# cwf18 Pre-mRNA-splicing factor cwf18, Schizosaccharomyces pombe [Q9UU80]

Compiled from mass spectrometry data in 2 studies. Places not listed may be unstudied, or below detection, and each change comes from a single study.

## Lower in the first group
* Schizosaccharomyces pombe whole-cell lysates | phosphate-free medium for 8 h vs before starvation | 1.7x
* Schizosaccharomyces pombe whole-cell lysates | phosphate-free medium for 12 h vs before starvation | 1.8x
* Schizosaccharomyces pombe whole-cell lysates | phosphate-free medium for 24 h vs before starvation | 1.3x
* culture medium of Schizosaccharomyces pombe cells grown in defined synthetic medium for 12 h | phosphate starvation for 12 h vs phosphate-replete medium | 2.5x (n=3)